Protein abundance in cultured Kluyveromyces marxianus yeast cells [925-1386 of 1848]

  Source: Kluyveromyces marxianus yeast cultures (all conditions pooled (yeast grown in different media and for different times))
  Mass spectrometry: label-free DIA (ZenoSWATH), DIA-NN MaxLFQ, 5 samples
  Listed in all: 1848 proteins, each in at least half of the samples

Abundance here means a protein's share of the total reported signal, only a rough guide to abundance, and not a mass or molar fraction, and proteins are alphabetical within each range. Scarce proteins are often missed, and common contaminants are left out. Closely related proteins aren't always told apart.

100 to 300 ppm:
  Alcohol dehydrogenase (ADH6) [W0TGY9]
  Actin-related protein 2/3 complex subunit 5 (ARC15) [W0TEF5]
  Protein ATP11 (ATP11) [W0TGR8]
  Mitochondrial inner membrane protease ATP23 (ATP23) [W0TAE2]
  Trafficking protein particle complex subunit BET3 (BET3) [W0T910]
  Biotin--protein ligase (BPL1) [W0TEP9]
  Bile pigment transporter 1 (BPT1) [W0T4J7]
  F-actin-capping protein subunit alpha (CAP1) [W0T7I8]
  Hsp90 chaperone protein kinase-targeting subunit (CDC37) [W0TCM9]
  Protein ABC1 (COQ8) [W0TEV1]
  Tricarboxylate transport protein (CTP1) [W0TE31]
  Mannosyl-oligosaccharide glucosidase (CWH41) [W0T6S2]
  DNA damage-inducible protein 1 (DDI1) [W0T8S1]
  Phospholipid-transporting ATPase (DNF1) [W0T7J1]
  Protein DOS2 (DOS2) [W0T4F9]
  Endo-1,3(4)-beta-glucanase (DSE4) [W0T4U4]
  Nascent polypeptide-associated complex subunit beta (EGD1) [W0TFT3]
  Elongation of fatty acids protein (FEN1) [W0T4N5]
  Bifunctional protein GAL10 (GAL10) [W0T5V9]
  Glycerol-3-phosphate O-acyltransferase 2 (GPT2) [W0T7E0]
  ATP-dependent RNA helicase HAS1 (HAS1) [W0T5K6]
  Histone acetyltransferase type B catalytic subunit (HAT1) [W0TJI8]
  Ferrochelatase (HEM15) [W0T997]
  Aldehyde dehydrogenase (HFD1) [W0T710]
  Serine/threonine-protein kinase HRK1 (HRK1) [W0TEB4]
  ISWI chromatin-remodeling complex ATPase ISW1 (ISW1) [W0T7V3]
  37S ribosomal protein NAM9 (KLMA_10573) [W0T460]
  YjgF_YER057c_UK114_family (KLMA_20536) [W0TA69]
  SAM50-like protein SpAC17C9.06 (KLMA_20617) [W0T6N7]
  CRE-binding bZIP protein SKO1 (KLMA_20754) [W0T6G0]
  Replication factor C subunit 1 (KLMA_20802) [W0T761]
  Very-long-chain 3-oxoacyl-CoA reductase (KLMA_30357) [W0T7P9]
  Peptide hydrolase (KLMA_30659) [W0TCY1]
  Cytochrome c oxidase assembly factor 3 (KLMA_50074) [W0TCG4]
  PNGaseA super family (KLMA_60034) [W0TDA6]
  Uncharacterized vacuolar membrane protein SCY_4679 (KLMA_60241) [W0TD21]
  Uncharacterized protein YOR389W (KLMA_60365) [W0TFQ4]
  37S ribosomal protein YMR-31 (KLMA_60405) [W0TFV0]
  Mitochondrial metal transporter 1 (MMT1) [W0TGX5]
  40S ribosomal protein S9 (MRPS9) [W0T9Z4]
  Myosin-2 (MYO2) [W0TAV5]
  Nucleolar protein NET1 (NET1) [W0TCD5]
  Nuclear pore protein (NIC96) [W0TG15]
  Nucleolar protein 4 (NOP4) [W0TDG2]
  Nuclear protein localization protein 4 (NPL4) [W0T8M3]
  Nitrogen permease reactivator protein (NPR1) [W0T6Y7]
  NADH pyrophosphatase (NPY1) [W0T3T5]
  Nucleoporin NSP1 (NSP1) [W0T664]
  Nuclear GTP-binding protein NUG1 (NUG1) [W0TBL2]
  Nucleoporin NUP170 (NUP170) [W0TKI2]
  Nuclear pore complex protein Nup85 (NUP85) [W0T4N1]
  Mitochondrial oxaloacetate transport protein (OAC1) [W0T8M5]
  Protein PBN1 (PBN1) [W0T6C5]
  Phosphoglucomutase YMR278W (PGM3) [W0TFF9]
  4-nitrophenylphosphatase (PHO13) [W0TC91]
  Dolichyl-phosphate-mannose--protein mannosyltransferase (PMT2) [W0T8Z8]
  Periodic tryptophan protein 1 (PWP1) [W0TD43]
  UV excision repair protein RAD23 (RAD23) [W0T5L5]
  Protein HEX2 (REG1) [W0TI94]
  DNA-directed RNA polymerase I subunit RPA49 (RPA49) [W0T4K7]
  Uncharacterized protein (RPL44) [W0T714]
  37S ribosomal protein S24, mitochondrial (RSM24) [W0TEF8]
  Uncharacterized protein RSN1 (RSN1) [W0T6T4]
  Uncharacterized protein (RUP1) [W0T888]
  Reduced viability upon starvation protein 161 (RVS161) [W0T668]
  Co-chaperone protein SBA1 (SBA1) [W0TAP2]
  Succinate dehydrogenase [ubiquinone] iron-sulfur subunit, mitochondrial (SDH2) [W0TKL8]
  Protein phosphatase 1 regulatory subunit SDS22 (SDS22) [W0T4B5]
  Protein SSM1 (SDT1) [W0TCZ9]
  Vesicular-fusion protein SEC17 (SEC17) [W0TIJ5]
  Exocyst complex component SEC3 (SEC3) [W0TD94]
  Translocation protein SEC62 (SEC62) [W0T4U2]
  Phosphatidylinositol transfer protein SFH5 (SFH5) [W0T7A6]
  Antiviral protein SKI8 (SKI8) [W0TCZ4]
  Phosphatidylinositol 4 (SLM1) [W0TI21]
  Small nuclear ribonucleoprotein Sm D3 (SMD3) [W0TBZ7]
  Vacuolar-sorting protein SNF7 (SNF7) [W0T9L6]
  Sugar transporter STL1 (STL1) [W0T8F6]
  UPF0673 membrane protein YHR009C (TDA3) [W0T7I4]
  Transcription initiation factor IIF subunit alpha (TFG1) [W0T7B4]
  Thiamine transporter THI72 (THI72) [W0THQ0]
  Translation machinery-associated protein 17 (TMA17) [W0TGC3]
  Ribosome biogenesis protein TSR1 (TSR1) [W0TE52]
  Prephenate dehydrogenase (TYR1) [W0T6M2]
  Vacuole morphology and inheritance protein 14 (VAC14) [W0TIG2]
  V-type proton ATPase subunit C (VMA5) [W0TF84]
  Clathrin coat assembly protein AP180A (YAP1801) [W0T583]
  LETM1 domain-containing protein YLH47 (YLH47) [W0TFJ1]
  Mitochondrial escape protein 2 (YME2) [W0THH0]
  Serine/threonine-protein kinase YPK1 (YPK1) [W0T8N0]
  GTP-binding protein YPT6 (YPT6) [W0T9B2]
  ADP-ribose pyrophosphatase (YSA1) [W0TG34]
  Zinc finger protein ZPR1 (ZPR1) [W0TCL5]

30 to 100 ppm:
  Transcription factor BAF1 (ABF1) [W0TAP7]
  ACPS domain-containing protein (ABP140) [W0T978]
  Probable ATP-dependent permease (ADP1) [W0TA08]
  ADP-ribosylation factor GTPase-activating protein effector protein 2 (AGE2) [W0TE44]
  Prolyl-tRNA synthetase (AIM10) [W0TG72]
  SAP super family (AIM34) [W0T729]
  Mitochondrial protein FMP14 (AIM43) [W0T6K5]
  Serine/threonine-protein kinase ppk29 (AKL1) [W0TBD8]
  Asparagine-linked glycosylation protein 1 (ALG1) [W0THQ3]
  Mannosyltransferase (ALG12) [W0TEI0]
  Alpha-1,3/1,6-mannosyltransferase ALG2 (ALG2) [W0TC06]
  AMP deaminase (AMD1) [W0TE06]
  Mannan polymerase II complex ANP1 subunit (ANP1) [W0T8C9]
  AP-1 complex subunit gamma (APL4) [W0TF52]
  AP-1 complex subunit mu-1-I (APM1) [W0TDB9]
  Actin-related protein 2/3 complex subunit (ARC40) [W0T5I4]
  Arginosuccinase (ARG4) [W0T3S7]
  NADPH:adrenodoxin oxidoreductase, mitochondrial (ARH1) [W0T8B4]
  Actin-like protein ARP9 (ARP9) [W0TGR7]
  Arrestin-related trafficking adapter 5 (ART5) [W0TBZ8]
  Nucleoporin ASM4 (ASM4) [W0T9T5]
  Asparaginase (ASP1) [W0TFW9]
  Mitochondrial ATPase complex subunit ATP10 (ATP10) [W0TIF1]
  ATP synthase subunit g (ATP20) [W0T9V6]
  Protein AXL2 (AXL2) [W0TA42]
  Zf-C2H2 super family protein (AZF1) [W0TEN0]
  GTPase-activating protein BEM2/IPL2 (BEM2) [W0T5K5]
  GTPase-activating protein BEM3 (BEM3) [W0TEZ2]
  Protein BNI4 (BNI4) [W0TCA7]
  Protein BOI2 (BOI1) [W0TIN9]
  Vacuolar protein-sorting protein BRO1 (BRO1) [W0T8J3]
  Inhibitory regulator protein BUD2/CLA2 (BUD2) [W0TFK3]
  Bud site selection protein 6 (BUD6) [W0TB63]
  Protein BZZ1 (BZZ1) [W0TFD1]
  Uncharacterized protein YGR277C (CAB4) [W0TI58]
  Protein CAJ1 (CAJ1) [W0T6E3]
  tRNA nucleotidyltransferase (CCA1) [W0T846]
  Peroxidase (CCP1) [W0TFP1]
  CCR4-Not complex 3'-5'-exoribonuclease subunit Ccr4 (CCR4) [W0T7Z1]
  Superoxide dismutase 1 copper chaperone (CCS1) [W0T9P7]
  Cell division control protein 28 (CDC28) [W0T9C0]
  Cell division control protein 31 (CDC31) [W0T9M8]
  Protein phosphatase PP2A regulatory subunit B (CDC55) [W0T6S3]
  mRNA-capping enzyme subunit beta (CET1) [W0TFC0]
  Phosphatidylethanolamine N-methyltransferase (CHO2) [W0T913]
  Electron transfer flavoprotein-ubiquinone oxidoreductase (CIR2) [W0TK65]
  Casein kinase II subunit alpha (CKA1) [W0T7F4]
  Casein kinase II subunit beta (CKB1) [W0TBP0]
  Calcineurin regulatory subunit (CNB1) [W0T5B9]
  Hsp70/Hsp90 co-chaperone CNS1 (CNS1) [W0T890]
  Hexaprenyl pyrophosphate synthetase (COQ1) [W0TDI0]
  Cytochrome c oxidase subunit 2 (COX2) [W0TIU0]
  Cytochrome c oxidase-assembly factor COX23 (COX23) [W0TEN9]
  Carbamoyl-phosphate synthase (glutamine-hydrolyzing) (CPA1) [W0TD58]
  Peptidyl-prolyl cis-trans isomerase CPR4 (CPR4) [W0TIS9]
  Carboxypeptidase S (CPS1) [W0TCH0]
  Cholinephosphotransferase 1 (CPT1) [W0THG1]
  Mitochondrial presequence protease (CYM1) [W0TAF8]
  ATP pyrophosphate-lyase (CYR1) [W0T7C4]
  D-amino-acid oxidase (dao1) [W0T6I3]
  Damage response protein 1 (DAP1) [W0TCC0]
  ATP-dependent RNA helicase DBP2 (DBP2) [W0TFC8]
  ATP-dependent RNA helicase DBP5 (DBP5) [W0T902]
  mRNA-decapping enzyme subunit 1 (DCP1) [W0TAG4]
  mRNA-decapping enzyme subunit 2 (DCP2) [W0TFD6]
  Diphosphoinositol polyphosphate phosphohydrolase DDP1 (DDP1) [W0TAY9]
  DOA4-independent degradation protein 4 (DID4) [W0TBA5]
  DnaJ-like protein 1 (DJP1) [W0TC90]
  D-lactate dehydrogenase [cytochrome] (DLD1) [W0TC20]
  E3 ubiquitin-protein ligase DMA2 (DMA2) [W0TEN4]
  DnaJ homolog 1 (dnaJ) [W0T847]
  Dynamin-related protein DNM1 (DNM1) [W0T677]
  Protein DOM34 homolog (DOM34) [W0T7I9]
  DNA polymerase epsilon subunit D (DPB4) [W0T9S0]
  ATP-dependent RNA helicase DRS1 (DRS1) [W0TBP6]
  Transcription elongation factor S-II (DST1) [W0T9H5]
  Probable di-and tripeptidase DUG2 (DUG2) [W0TCH2]
  Urea amidolyase (DUR1) [W0TC72]
  Protein-lysine N-methyltransferase EFM5 (EFM5) [W0T5G7]
  Protein EFR3 (EFR3) [W0TA00]
  3-hydroxyisobutyryl-CoA hydrolase, mitochondrial (EHD3) [W0TDD4]
  Elongator complex protein 3 (ELP3) [W0T485]
  ER membrane protein complex subunit 1 (EMC1) [W0T6E2]
  Succinate dehydrogenase assembly factor 2, mitochondrial (EMI5) [W0TFV5]
  Endosomal protein P24B (EMP24) [W0T9G6]
  Protein EMP47 (EMP47) [W0TEV2]
  Uncharacterized protein YNL313C (EMW1) [W0TG20]
  Sodium transport ATPase 5 (ENA5) [W0TBM6]
  Essential nuclear protein 1 (ENP1) [W0T9V5]
  Thioredoxin domain-containing protein (EPS1) [W0TG14]
  Ribosome biogenesis protein ERB1 (ERB1) [W0TC23]
  Sterol-4-alpha-carboxylate 3-dehydrogenase (ERG26) [W0T9G1]
  C-5 sterol desaturase (ERG3) [W0T7I0]
  Enhancer of translation termination 1 (ETT1) [W0TBR6]
  Factor arrest protein 8 (FAR8) [W0TIA5]
  Fructose-2 (FBP26) [W0TBA6]
  Iron transport multicopper oxidase FET5 (FET5) [W0TFS2]
  Fork head protein homolog 2 (FKH2) [W0TER4]
  Thiol-specific monooxygenase (fmo1) [W0T967]
  Protein FMP25 (FMP25) [W0TEV5]
  Mitochondrial pyruvate carrier (FMP43) [W0T3I9]
  Putative redox protein FMP46 (FMP46) [W0TE40]
  GTP cyclohydrolase 1 (FOL2) [W0T3X8]
  Translation initiation factor eIF-2B subunit beta (GCD7) [W0T4X8]
  Non-specific serine/threonine protein kinase (GCN2) [W0T9H7]
  tRNA N6-adenosine threonylcarbamoyltransferase (gcp) [W0TBR2]
  UPF0363 protein YOR164C (GET4) [W0TDL2]
  Prefoldin alpha subunit (GIM5) [W0T8H5]
  Non-specific serine/threonine protein kinase (GIN4) [W0T2Q5]
  GLC7-interacting protein 3 (GIP3) [W0T864]
  Lactoylglutathione lyase (GLO1) [W0TFA2]
  Golgi SNAP receptor complex member 1 (GOS1) [W0TIR8]
  Glucosidase 2 subunit beta (GTB1) [W0T6Y4]
  GTP-binding protein (GTR2) [W0TBN6]
  Glutathione S-transferase 1 (GTT1) [W0TEW6]
  Glycerol-3-phosphate dehydrogenase (GUT2) [W0T8R1]
  GTPase-activating protein GYP5 (GYP5) [W0TC45]
  Eukaryotic peptide chain release factor GTP-binding subunit (HBS1) [W0T7G0]
  Uroporphyrinogen decarboxylase (HEM12) [W0T965]
  Delta-aminolevulinic acid dehydratase (HEM2) [W0T6R3]
  Hydroxymethylbilane hydrolyase [cyclizing] (HEM4) [W0T4H7]
  High mobility group protein 1 (HMO1) [W0TCP7]
  Heat shock factor protein (HSF) [W0T4D7]
  Eukaryotic translation initiation factor 5A (HYP2) [W0T4M2]
  Ino eighty subunit 1 (IES1) [W0T8T7]
  54S ribosomal protein IMG2 (IMG2) [W0TGU8]
  Sugar utilization regulatory protein IMP2 (IMP2') [W0TB29]
  Chromatin-remodeling ATPase INO80 (INO80) [W0TH80]
  Inhibitory regulator protein IRA2 (IRA2) [W0TCS9]
  Sexual differentiation process protein isp4 (isp4) [W0TH74]
  Myo-inositol transporter 2 (ITR2) [W0TK97]
  Importin subunit beta-1 (KAP95) [W0TBT1]
  Carboxypeptidase (KEX1) [W0T6N3]
  Non-specific serine/threonine protein kinase (KIN1) [W0T9S6]
  [RNA-polymerase]-subunit kinase (KIN28) [W0TE26]
  sphingolipid C(9)-methyltransferase (KLMA_10030) [W0T261]
  Putative NADPH dehydrogenase C23G7.10c (KLMA_10074) [W0T4E7]
  Uncharacterized protein YCR043C (KLMA_10096) [W0T3U7]
  Uncharacterized protein YJR098C (KLMA_10136) [W0T3Y5]
  RRM (KLMA_10318) [W0T3G8]
  Uncharacterized protein conserved in bacteria (KLMA_10517) [W0T7R0]
  Trimethyllysine dioxygenase (KLMA_10537) [W0T7T2]
  Uncharacterized protein YCR016W (KLMA_10543) [W0T432]
  DOCK-like protein YLR422W (KLMA_10630) [W0T3S4]
  Uncharacterized protein YPL067C (KLMA_10749) [W0T6G1]
  Uncharacterized protein (KLMA_20082) [W0T556]
  Uncharacterized protein YMR086W (KLMA_20154) [W0T4R8]
  Delta(12) fatty acid desaturase (KLMA_20392) [W0T634]
  Uncharacterized protein YPR148C (KLMA_20510) [W0T7E1]
  Uncharacterized hydrolase YOR131C (KLMA_20585) [W0T7L3]
  Uncharacterized protein YJR003C (KLMA_20685) [W0T7W1]
  Peroxisomal membrane protein PEX14-like KPWE domain-containing protein (KLMA_20686) [W0TAL3]
  NAD(+) kinase (KLMA_30282) [W0T7H6]
  Dentin matrix acidic phosphoprotein 1 (KLMA_30368) [W0T9D2]
  Multifunctional fusion protein (KLMA_30424) [W0TC82]
  Uncharacterized protein YPL168W (KLMA_30454) [W0TCB6]
  Eukaryotic translation initiation factor 2A (KLMA_30627) [W0T8H3]
  Nitrogen regulatory protein GLN3 (KLMA_30682) [W0T8M6]
  Uncharacterized protein (KLMA_30730) [A0A1L7LMC4]
  Uncharacterized protein YMR134W (KLMA_40060) [W0TD87]
  Uncharacterized sugar kinase YDR109C (KLMA_40133) [W0T944]
  Uncharacterized protein YGL159W (KLMA_40296) [W0TAA7]
  37S ribosomal protein S16 (KLMA_40327) [W0TC43]
  Protein STB1 (KLMA_40402) [W0TCB0]
  Uncharacterized protein YIR003W (KLMA_50372) [W0TDY0]
  L-2-hydroxyglutarate dehydrogenase (KLMA_60011) [W0TCG2]
  Uncharacterized protein YIR024C (KLMA_60154) [W0TDM5]
  5-hydroxyisourate hydrolase (KLMA_60206) [W0TCZ2]
  4a-hydroxytetrahydrobiopterin dehydratase (KLMA_60309) [W0TDZ9]
  ULP1-interacting protein 4 (KLMA_60355) [W0TFP2]
  Covalently-linked cell wall protein 14 (KLMA_70062) [W0TEY2]
  Uncharacterized protein YJR111C (KLMA_70101) [W0TIJ1]
  Uncharacterized protein YBL107C (KLMA_70128) [W0TGP5]
  Uncharacterized protein YDR056C (KLMA_70368) [W0THC0]
  Probable phospholipase YOR022C (KLMA_80084) [W0TGB7]
  Protease B inhibitors 2 and 1 (KLMA_80108) [W0TJT9]
  Putative zinc metalloproteinase YIL108W (KLMA_80154) [W0TGI0]
  Uncharacterized oxidoreductase YJR096W (KLMA_80176) [W0TFS3]
  Dual specificity protein kinase KNS1 (KNS1) [W0TDY5]
  Killer toxin-resistance protein 5 (KRE5) [W0TAU5]
  KRR1 small subunit processome component (KRR1) [W0T6B3]
  Proline-rich protein LAS17 (LAS17) [W0T6Y5]
  Protein LDB19 (LDB19) [W0TD73]
  La protein homolog (LHP1) [W0TEF4]
  Lipoyl(octanoyl) transferase (LIPB) [W0TCT3]
  Large subunit GTPase 1 (LSG1) [W0T5I1]
  U6 snRNA-associated Sm-like protein LSm4 (LSM4) [W0THZ6]
  Transcription factor MBP1 (MBP1) [W0TIH2]
  GPI ethanolamine phosphate transferase 1 (MCD4) [W0TFN3]
  Mitochondrial substrate carrier family protein L (mcfL) [W0TJR0]
  Mitochondrial clpX-like chaperone MCX1 (MCX1) [W0T535]
  Malate dehydrogenase (MDH2) [W0TAI6]
  Mitochondrial distribution and morphology protein 38 (MDM38) [W0TH70]
  GTPase-activating protein GYP2 (MDR1) [W0TE43]
  Ammonium transporter (MEP2) [W0TAU9]
  Methylenetetrahydrofolate reductase (MET12) [W0THR2]
  MAP-homologous protein 1 (MHP1) [W0T8Y6]
  Formyltetrahydrofolate synthetase (MIS1) [W0TEY9]
  Protein MKT1 (MKT1) [W0TK27]
  Probable alpha-1,6-mannosyltransferase MNN11 (MNN11) [W0T4M0]
  TATA-binding protein-associated factor mot1 (MOT1) [W0T8I7]
  Methylthioribose-1-phosphate isomerase (MRI1) [W0TE54]
  Uncharacterized RNA-binding protein YPL184C (MRN1) [W0TE51]
  37S ribosomal protein MRP13 (MRP13) [W0T5X6]
  54S ribosomal protein L41 (MRP20) [W0TB54]
  54S ribosomal protein L24 (MRPL24) [W0TFU9]
  54S ribosomal protein L3 (MRPL3) [W0TE85]
  54S ribosomal protein L51 (MRPL51) [W0T6Y3]
  37S ribosomal protein S12 (MRPS12) [W0T737]
  37S ribosomal protein S8 (MRPS8) [W0T6R4]
  Rab proteins geranylgeranyltransferase component A (MRS6) [W0T912]
  AspS_bact (MSD1) [W0T8M0]
  DNA mismatch repair protein MSH2 (MSH2) [W0TA23]
  Uncharacterized protein (MSN2) [W0TE20]
  Protein MSS51 (MSS51) [W0TD51]
  mRNA transport regulator MTR10 (MTR10) [W0T961]
  Peptide-methionine (S)-S-oxide reductase (MXR1) [W0TD03]
  RNA cytidine acetyltransferase (NAT10) [W0TFF4]
  N-terminal acetyltransferase A complex subunit NAT5 (NAT5) [W0T8K3]
  NifU-like protein (NFU1) [W0TFJ6]
  Chromatin-remodeling complexes subunit NGG1 (NGG1) [W0TC26]
  HMG-box containing protein (NHP10) [W0TCQ9]
  Pro-apoptotic serine protease NMA111 (NMA111) [W0TFE0]
  60S ribosomal export protein NMD3 (NMD3) [W0TCD3]
  Nucleolar protein 12 (NOP12) [W0T5E2]
  Nucleolar protein 13 (NOP13) [W0T6Z9]
  Nucleolar protein 16 (NOP16) [W0TG04]
  Ribosome biogenesis protein NOP53 (NOP53) [W0T5E7]
  Pescadillo homolog (NOP7) [W0TG56]
  General negative regulator of transcription subunit 3 (NOT3) [W0TA57]
  General negative regulator of transcription subunit 5 (NOT5) [W0TIE9]
  Chromatin structure-remodeling complex subunit RSC7 (NPL6) [W0T4R4]
  Nucleoporin NUP2 (NUP2) [W0TCW9]
  Nucleoporin NUP82 (NUP82) [W0TCF9]
  Uncharacterized protein (OM45) [W0T9U9]
  Ubiquitin thioesterase OTU1 (OTU1) [W0TFR7]
  RNA polymerase II-associated protein 1 (PAF1) [W0TBC4]
  PAB1-binding protein 2 (PBP2) [W0T795]
  Polarized growth chromatin-associated controller 1 (PCC1) [W0TB25]
  Protein PCF11 (PCF11) [W0T5C3]
  Phosphoenolpyruvate carboxykinase (ATP) (PCK1) [W0TD31]
  Phosphoacetylglucosamine mutase (PCM1) [W0TFE1]
  Choline-phosphate cytidylyltransferase (PCT1) [W0TF09]
  GAL4-like Zn2Cys6 binuclear cluster DNA-binding domain (PDR1) [W0T3A3]
  37S ribosomal protein PET123 (PET123) [W0T8J4]
  Mitochondrial protein PET191 (PET191) [W0T5N5]
  Peroxisomal membrane protein import receptor PEX19 (PEX19) [W0TGJ1]
  6-phosphofructo-2-kinase/fructose-2 (PFK26) [W0TJY0]
  Prephenate dehydratase (PHA2) [W0TF75]
  Prohibitin (PHB2) [W0TE64]
  Alkaline phosphatase (PHO8) [W0TFS9]
  Protein kinase C (PKC1) [W0TFZ4]
  Non-specific serine/threonine protein kinase (PKH1) [W0TIB4]
  Glycolipid transfer protein (Plekha8) [W0T9Z9]
  Dolichyl-phosphate-mannose--protein mannosyltransferase (PMT4) [W0TAS3]
  Uncharacterized protein YKL128C (PMU1) [W0T705]
  Acetyltransferases (ppr1) [W0T6G2]
  Proteasome subunit beta (PRE1) [W0TGG5]
  Proteasome component C5 (PRE7) [W0TF10]
  Proteasome component Y7 (PRE8) [W0TAI7]
  Glutamate 5-kinase (PRO1) [W0T8I1]
  Glutamate-5-semialdehyde dehydrogenase (PRO2) [W0TD69]
  Pre-mRNA-processing factor 19 (PRP19) [W0T897]
  Pre-mRNA-splicing factor ATP-dependent RNA helicase PRP43 (PRP43) [W0TC88]
  Protein PSP2 (PSP2) [W0TC64]
  Aminoacyl-tRNA hydrolase (PTH2) [W0TIJ6]
  Protein PTI1 (PTI1) [W0T9W6]
  DNA repair and recombination protein RAD52 (RAD52) [W0TAC6]
  RNA polymerase II-associated protein RBA50 (RBA50) [W0T2L9]
  Altered inheritance rate of mitochondria protein 38 (RCF2) [W0TFB2]
  Serine/threonine-protein kinase srk1 (RCK2) [W0T699]
  Putative thiosulfate sulfurtransferase YOR285W (RDL1) [W0T550]
  Replication factor C subunit 4 (RFC4) [W0T6T0]
  GTP-binding protein rhb1 (rhb1) [W0T7V5]
  Ribosome assembly protein 1 (RIA1) [W0T838]
  3,4-dihydroxy-2-butanone 4-phosphate synthase (RIB3) [W0TFQ0]
  Serine/threonine-protein kinase RIM15 (RIM15) [W0T9I9]
  Meiotic activator RIM4 (RIM4) [W0TDC0]
  Cytochrome b-c1 complex subunit Rieske, mitochondrial (RIP1) [W0T4N4]
  Pre-rRNA-processing protein RIX1 (RIX1) [W0TEJ4]
  mRNA 3'-end-processing protein RNA14 (RNA14) [W0TEI2]
  RHO1 GDP-GTP exchange protein 2 (ROM2) [W0TDQ0]
  DNA-directed RNA polymerase II subunit RPB3 (RPB3) [W0TBV9]
  Ribosome assembly protein RRB1 (RRB1) [W0TAM4]
  Ribosomal RNA-processing protein 12 (RRP12) [W0T9R0]
  Ribosome biogenesis regulatory protein (RRS1) [W0T8L5]
  Chromatin structure-remodeling complex subunit RSC2 (RSC2) [W0TBB0]
  Chromatin structure-remodeling complex subunit RSC4 (RSC4) [W0T941]
  Chromatin structure-remodeling complex protein RSC58 (RSC58) [W0T9K4]
  Chromatin structure-remodeling complex subunit RSC9 (RSC9) [W0TF89]
  Ribosomal_S18 super family (RSM18) [W0TA49]
  37S ribosomal protein S25, mitochondrial (RSM25) [W0THA5]
  Serine/threonine-protein phosphatase 2A 56 kDa regulatory subunit (RTS1) [W0T9Q7]
  Histone chaperone RTT106 (RTT106) [W0TGK3]
  Reduced viability upon starvation protein 167 (RVS167) [W0T5Z2]
  SCF-associated factor 1 (SAF1) [W0TAS2]
  SIT4-associating protein SAP155 (SAP155) [W0TD07]
  Protein SCD6 (SCD6) [W0TGE8]
  Ceramide very long chain fatty acid hydroxylase (SCS7) [W0T7X4]
  Glycerol-3-phosphate O-acyltransferase 1 (SCT1) [W0T7L9]
  Protein kinase-like protein SCY1 (SCY1) [W0TF00]
  Ribosome maturation protein SDO1 (SDO1) [W0TBN7]
  Exocyst complex component SEC15 (SEC15) [W0TD10]
  Rab guanine nucleotide exchange factor SEC2 (SEC2) [W0T2T8]
  Protein transport protein SEC7 (SEC7) [W0TDP6]
  Translocation protein SEC72 (SEC72) [W0TAZ3]
  Exocyst complex component Sec8 (SEC8) [W0T8W8]
  SAGA-associated factor 29 (SGF29) [W0T9H1]
  SAGA-associated factor 73 (SGF73) [W0TA98]
  Protein SGM1 (SGM1) [W0TAU0]
  Uncharacterized protein YKR043C (SHB17) [W0TD95]
  Uncharacterized protein (SHE10) [W0TAC4]
  Serine hydroxymethyltransferase (SHM1) [W0TF11]
  Seventh homolog of septin 1 (SHS1) [W0TDN7]
  SURF1-like protein (SHY1) [W0TFJ7]
  Protein SIP5 (SIP5) [W0T4L8]
  Protein acetyllysine N-acetyltransferase (SIR2) [W0T789]
  Structural maintenance of chromosomes protein (SMC1) [W0T733]
  Transcription regulatory protein SNF2 (SNF2) [W0TFS0]
  Sorting nexin-3 (SNX3) [W0TCQ8]
  Transcriptional activator SPT7 (SPT7) [W0TJ78]
  Mediator of RNA polymerase II transcription subunit 17 (SRB4) [W0TDJ8]
  Importin subunit alpha (SRP1) [W0T6D4]
  Signal recognition particle subunit SRP68 (SRP68) [W0TFW5]
  Ribosome biogenesis protein SSF2 (SSF1) [W0TCM7]
  Non-specific serine/threonine protein kinase (STE20) [W0T8J2]
  Protein STU2 (STU2) [W0TCM0]
  Threonylcarbamoyl-AMP synthase (SUA5) [W0T8G0]
  Transcription initiation factor IIB (SUA7) [W0TG00]
  Styryl dye vacuolar localization protein 3 (SVL3) [W0TE87]
  Regulatory protein SWI6 (SWI6) [W0T3T0]
  NADPH-dependent diflavin oxidoreductase 1 (TAH18) [W0TH92]
  Type 2A phosphatase-associated protein 42 (TAP42) [W0TK77]
  Transcription factor tau 95 kDa subunit (TFC1) [W0TIG5]
  Transcription factor tau 138 kDa subunit (TFC3) [W0T390]
  Transcription factor tau 55 kDa subunit (TFC7) [W0TFC4]
  THO complex subunit 2 (THO2) [W0T5V1]
  Homoserine kinase (THR1) [W0T8X3]
  Translation machinery-associated protein 46 (TMA46) [W0TGN3]
  Translation machinery-associated protein 64 (TMA64) [W0TDH1]
  HECT-type E3 ubiquitin transferase (TOM1) [W0TCQ0]
  Mitochondrial import receptor subunit TOM40 (TOM40) [W0TEG7]
  Serine/threonine-protein kinase TOR (TOR2) [W0T977]
  Protein TOS1 (TOS1) [W0T898]
  Adenylyltransferase and sulfurtransferase UBA4 (UBA4) [W0T785]
  Ubiquitin carboxyl-terminal hydrolase 2 (UBP2) [W0T7N5]
  UBX domain-containing protein 5 (UBX5) [W0TEB6]
  4-aminobutyrate aminotransferase (UGA1) [W0T9B9]
  Uracil catabolism protein 4 (URC4) [W0TEU5]
  U3 small nucleolar RNA-associated protein 22 (UTP22) [W0TDD8]
  Protein VHS3 (VHS3) [W0TBS1]
  Low affinity vacuolar monovalent cation/H(+) antiporter (VNX1) [W0TKK2]
  V-type proton ATPase subunit a (VPH1) [W0TCC2]
  Vacuolar protein sorting/targeting protein PEP1 (VPS10) [W0T614]
  Vacuolar protein sorting-associated protein 45 (VPS45) [W0TE37]
  Vacuolar protein sorting-associated protein 5 (VPS5) [W0T824]
  Xylulose kinase (XKS1) [W0TFH3]
  BZIP_1 super family (YAP3) [W0T7I1]
  YAP1-binding protein 1 (YBP1) [W0T2S1]
  Metal resistance protein YCF1 (YCF1) [W0T9U5]
  Uncharacterized protein YGR203W (YCH1) [W0TDF6]
  Uncharacterized protein YFR007W (YFH7) [W0TFZ3]
  PRA1 family protein (YIP3) [W0TJX5]
  Protein OS-9 homolog (YOS9) [W0TFR8]
  GTP-binding protein YPT52 (YPT52) [W0T5Z4]
  TAT-binding homolog 7 (YTA7) [W0T4Y0]
  Ribosome biogenesis protein YTM1 (YTM1) [W0TCC5]
  Ubiquitin carboxyl-terminal hydrolase (YUH1) [W0T5Z1]
  Putative monooxygenase yxeK (yxeK) [W0TG42]